Title: Saa2 (Serum amyloid A-2 protein) in Mus musculus

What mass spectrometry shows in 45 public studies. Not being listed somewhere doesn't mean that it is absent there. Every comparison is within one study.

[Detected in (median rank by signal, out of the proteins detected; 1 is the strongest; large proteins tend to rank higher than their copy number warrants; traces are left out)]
• blood plasma (Mus musculus with Candida albicans); #12 of 450 (1 study)
• cecal submucosal edema; #71 of 2100 (1 study)
• synovial fluid; #160 of 2000 (1 study)
• bloodstream-form parasites (Trypanosoma brucei brucei with Mus musculus); #420 of 5300 (1 study)
• primary hepatocytes; #560 of 4900 (2 studies, 190 to 940)
• blood serum; #210 of 550 (2 studies, 160 to 250)
• abscess interface (Mus musculus with Staphylococcus aureus); #440 of 2200 (1 study)
• blood plasma; #290 of 830 (7 studies, 16 to 560)
• kidney abscess (Mus musculus with Staphylococcus aureus); #580 of 2100 (1 study)
• heart infarct border zone; #940 of 2900 (1 study)
• kidney cortex; #740 of 1800 (1 study)
• urine; #1300 of 2000 (1 study)
• heart left ventricle; #2000 of 4200 (1 study)
• colon; #3000 of 8200 (2 studies, 1900 to 4000)
• hepatocytes; #2800 of 7100 (2 studies, 520 to 5100)
• lung; #3000 of 5700 (4 studies, 820 to 3500)
• kidney; #3700 of 6700 (3 studies, 850 to 4400)
• neuroblastoma tumor; #5000 of 8200 (2 studies, 3500 to 6400)

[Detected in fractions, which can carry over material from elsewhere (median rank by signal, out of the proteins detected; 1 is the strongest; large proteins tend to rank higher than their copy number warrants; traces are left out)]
• blood plasma, VLDL; #14 of 170 (1 study)
• blood serum, chylomicrons; #34 of 320 (1 study)
• blood serum, LDL; #41 of 400 (1 study)
• blood serum, HDL; #110 of 610 (1 study)
• blood serum, VLDL; #240 of 960 (1 study)
• lung, soluble fraction; #470 of 1900 (1 study)

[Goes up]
• high-fat diet vs chow diet, both without exercise — blood plasma of male C57BL/6J mice — 2.7x (n=11)
• Candida albicans infection vs naive, in wild-type mice — blood plasma of C57BL/6J wild-type mice — 750x (n=6)
• Candida albicans infection vs naive, in TCRα-deficient mice — blood plasma of TCRα-deficient mice — 61x (n=6)
• yeast infection (72 h) vs naive, in wild-type mice — blood plasma of 8-week-old C57BL/6J wild-type mice — 760x (n=6)
• yeast infection (72 h) vs naive, in TCRα-knockout mice — blood plasma of 8-week-old TCRα-knockout mice — 61x (n=6)
• 5 days after Trypanosoma brucei brucei infection vs before infection, in control Black mice — blood plasma of C57BL/6 (Black) mice — 2400x (n=4)
• 5 days after Trypanosoma brucei brucei infection vs before infection, in haptoglobin-knockout mice — blood plasma of haptoglobin-knockout mice — 360x (n=4)
• 12 days after Trypanosoma brucei brucei infection vs before infection, in control Black mice — blood plasma of C57BL/6 (Black) mice — 1300x (n=3)
• 12 days after Trypanosoma brucei brucei infection vs before infection, in haptoglobin-knockout mice — blood plasma of haptoglobin-knockout mice — 300x (n=3)
• 3 Gy X-ray vs 0 Gy, 1 day after irradiation — serum of mice — quantified only in Day 1 3 Gy (n=4)
• tibia surgery (24 h) vs saline control — extracellular vesicles isolated from serum of adult male C57BL/6 mice — 2.7x (n=5)
• malaria-associated ARDS at 7 days post-infection vs uninfected control — serum of adult male DBA/2 mice — 660x (n=4)
• malaria-associated ARDS at 9 days post-infection vs uninfected control — serum of adult male DBA/2 mice — 270x (n=4)
• malaria-associated ARDS at 7 days post-infection vs uninfected control — DTT/ACN-treated serum of adult male DBA/2 mice — 810x (n=4)
• malaria-associated ARDS at 9 days post-infection vs uninfected control — DTT/ACN-treated serum of adult male DBA/2 mice — 300x (n=4); this study has 2 more such comparisons
• LPS (48 h) vs unchallenged, wild type mice — bronchoalveolar lavage fluid of mice — 5.5x
• LPS (48 h) vs unchallenged, mannose receptor knockout mice — bronchoalveolar lavage fluid of mice — 7.8x
• ischemia-reperfusion injury vs sham, both on control diet — kidney of male mice — quantified only in IRI control diet (n=3)
• ischemia-reperfusion injury vs sham, both on methionine-deprived diet — kidney of male mice — 21x (n=3)
• Apc/Smad4 intestinal cancer cachexia vs wild-type littermates, females — liver of C57BL/6N-background mice — 2.6x (n=2)
• Apc/Smad4 intestinal cancer cachexia vs wild-type littermates, males — liver of C57BL/6N-background mice — 2.9x (n=2)
• SEKI melanoma xenograft cachexia vs tumour-free controls, females — liver of BALB/c nude mice — 4.5x (n=2)
• SEKI melanoma xenograft cachexia vs tumour-free controls, males — liver of BALB/c nude mice — 3.8x (n=2)
• HPRT1 DsiRNA lipid nanoparticles vs no lipid nanoparticles, LDLR knockout — liver of mice — 32x (n=3)
• high-fat diet vs normal chow diet — liver of mice — quantified only in high-fat diet (n=8)
• 24 h 2D culture of primary hepatocytes vs whole liver — primary hepatocytes isolated from liver of adult male C57BL/6NTac mice and 2D-cultured vs liver of adult male C57BL/6NTac mice — 290x (n=8)
• Pkp2 conditional knockout vs control — right ventricle of mice — 1.7x (n=5)

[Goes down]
• Apoa5 knockout vs wild type — VLDL isolated by ultracentrifugation from pooled blood plasma of fasted C57BL/6 mice — 91x (n=4)
• partial hepatectomy vs control — liver of mice — 2.2x (n=7)

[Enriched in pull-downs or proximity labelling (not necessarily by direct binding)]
• LysoTag (L+) lysosome IP vs control (L-) IP — lysosome immunoprecipitates from liver of adult mice — 75x (n=3)

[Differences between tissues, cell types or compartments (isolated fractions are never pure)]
• kidney vs liver, ZT4 — Mus musculus nuclear extract — quantified only in Kidney ZT4 (n=3)